snf-11, Transporter in Caenorhabditis elegans [G5EF43]

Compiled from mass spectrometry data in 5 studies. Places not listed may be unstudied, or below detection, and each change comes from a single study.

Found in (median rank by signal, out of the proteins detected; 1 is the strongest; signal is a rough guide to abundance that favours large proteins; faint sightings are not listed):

• young adult	no. 2700 of 4900 (1 study)
• whole animal	no. 3800 of 6000 (1 study)

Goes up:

• day 6 vs day 0, wild type — insoluble protein aggregates from Caenorhabditis elegans — 2.2x (n=3)

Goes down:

• day 5 vs day 1 of adulthood, wild type — whole adult C. elegans worms — 2.4x (n=4)
• daf-2(e1370) vs wild type, both at day 15 of adulthood — whole adult C. elegans worms — 6.1x (n=4)

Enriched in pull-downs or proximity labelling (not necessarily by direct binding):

• SUTU-7::TurboID pull-down in maco-1 mutant vs SEC-61.B TurboID control — streptavidin pull-downs of biotinylated proteins from whole L4/young adult Caenorhabditis elegans MP3 strain — 2.8x (n=3)